Title: Shisa9 Protein shisa-9 in Mus musculus [Q9CZN4]

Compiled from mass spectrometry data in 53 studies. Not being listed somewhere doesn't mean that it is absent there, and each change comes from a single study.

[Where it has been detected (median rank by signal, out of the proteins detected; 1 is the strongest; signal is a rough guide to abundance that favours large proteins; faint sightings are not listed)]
dentate gyrus  #1600 of 4700 (1 study)
cerebral cortex  #2600 of 6800 (6 studies, 1500 to 3600)
thalamus  #3300 of 8800 (1 study)
hypothalamus  #2900 of 6300 (3 studies, 2400 to 3500)
striatum  #3000 of 5700 (5 studies, 2700 to 4500)
hippocampal neurons  #3800 of 8000 (1 study)
prefrontal cortex  #3300 of 5600 (4 studies, 2200 to 3400)
brain  #3600 of 6800 (14 studies, middle half 3200 to 3900)
cortex  #3600 of 6700 (1 study)
hippocampus  #3700 of 6700 (10 studies, middle half 2800 to 3900)
primary neurons  #5400 of 9200 (1 study)
cortical neurons  #5500 of 8600 (1 study)

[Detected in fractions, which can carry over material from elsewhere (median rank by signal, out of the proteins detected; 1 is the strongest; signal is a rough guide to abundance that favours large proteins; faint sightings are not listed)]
cerebral cortex, synaptoneurosomes  #2500 of 8600 (1 study)

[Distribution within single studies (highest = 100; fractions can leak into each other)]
cerebral cortex 100, hippocampus 57, cerebellum 30
brain 100, liver 35, kidney 32

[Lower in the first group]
lysolecithin lesion at 7 dpi vs no injection, in corpus callosum of mice: 1.6x (n=4)
NMDA-induced chemical LTD vs untreated, in primary cortical neurons cultured from E16.5 C57BL/6 mouse embryos: 1.5x (n=4)

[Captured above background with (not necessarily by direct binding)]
astrocyte TurboID pull-down vs tdTomato control pull-down, both PBS-injected, in streptavidin pull-downs of biotinylated proteins from cortex of adult mice with astrocyte-specific AAV expression: 4.9x (n=3)
astrocyte TurboID pull-down vs tdTomato control pull-down, both LPS-injected, in streptavidin pull-downs of biotinylated proteins from cortex of adult mice with astrocyte-specific AAV expression: 4.4x (n=3)
astrocyte TurboID endfoot pull-down vs tdTomato control pull-down, both PBS-injected, in streptavidin pull-downs of biotinylated proteins from isolated cortical blood vessels of adult mice with astrocyte-specific AAV expression: quantified only in TurboID PBS (n=3)
PSD95 turboID vs cytosolic turboID, in streptavidin pull-downs of biotinylated proteins from mouse cortical neurons: 4.2x (n=2)
PSD95 BioID pull-down vs luciferase BioID control, in BioID streptavidin pull-downs from cultured mouse cortical neurons: 4.1x (n=3)
GRIA2 BioID pull-down vs luciferase BioID control, in BioID streptavidin pull-downs from cultured mouse cortical neurons: 2.4x (n=3)
PSD95 intrabody-TurboID vs control TurboID, wild-type mice, 1 month, in biotinylated proteins captured from hippocampal CA1 pyramidal neurons of mice: 6x (n=4)
PSD95 intrabody-TurboID vs control TurboID, AppNL-G-F mice, 1 month, in biotinylated proteins captured from hippocampal CA1 pyramidal neurons of mice: 6.1x (n=4)
PSD95 intrabody-TurboID vs control TurboID, wild-type mice, 6 months, in biotinylated proteins captured from hippocampal CA1 pyramidal neurons of mice: 10x (n=4)
PSD95 intrabody-TurboID vs control TurboID, AppNL-G-F mice, 6 months, in biotinylated proteins captured from hippocampal CA1 pyramidal neurons of mice: 7.4x (n=4); this study has 3 more such comparisons
anti-GluA1 pull-down in wild type vs anti-GluA1 pull-down in Gria1 knockout, in anti-GluA1 pull-downs from hippocampal crude synaptosomes of mice: quantified only in GluA1 IP in WT (n=3)
PSD-targeted TurboID vs no TurboID, in streptavidin pull-downs from somatosensory cortex of Tlx3-Cre mice (layer 5 IT neurons): quantified only in Tlx3 PSD (n=2)
PSD-targeted TurboID vs cytoplasmic TurboID, in streptavidin pull-downs from somatosensory cortex of Tlx3-Cre mice (layer 5 IT neurons): 7.6x (n=3)
PSD-targeted TurboID vs no TurboID, in streptavidin pull-downs from somatosensory cortex of Sim1-Cre mice (layer 5 PT neurons): quantified only in Sim1 PSD (n=2)
PSD-targeted TurboID vs cytoplasmic TurboID, in streptavidin pull-downs from somatosensory cortex of Sim1-Cre mice (layer 5 PT neurons): 4.7x (n=3)
Anxa1-Cre APEX2 pull-down vs Cre-negative control, Lrrk2 G2019S vehicle, in streptavidin pull-downs of APEX2-biotinylated proteins from the substantia nigra pars compacta of adult mice with Anxa1-Cre-targeted dopamine neurons: 4.8x (n=3)

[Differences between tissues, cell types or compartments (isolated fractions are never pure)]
cerebellum vs hippocampus, males, in Mus musculus synaptic membranes: 9.6x lower (n=4)
kidney vs brain, in Mus musculus: 3.2x lower (n=2)
liver vs brain, in Mus musculus: 2.9x lower (n=2)

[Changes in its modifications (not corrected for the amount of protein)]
S337 phosphorylation (Q9CZN4): high KCl (56 mM, 5 min) vs low KCl (5.6 mM, 5 min), in cultured hippocampal neurons from mouse embryos (DIV21): 1.5x lower (n=4)
S337 phosphorylation (Q9CZN4): pilocarpine-induced status epilepticus vs mock treatment, both 24 h after, diazepam given to both, in hippocampus of adult male C57BL/6N mice: 1.3x lower (n=4)
S377 phosphorylation (Q9CZN4): high KCl (56 mM, 5 min) vs low KCl (5.6 mM, 5 min), in cultured hippocampal neurons from mouse embryos (DIV21): 1.7x lower (n=4)
T293 phosphorylation (Q9CZN4): high KCl (56 mM, 5 min) vs low KCl (5.6 mM, 5 min), in cultured hippocampal neurons from mouse embryos (DIV21): 1.7x lower (n=4)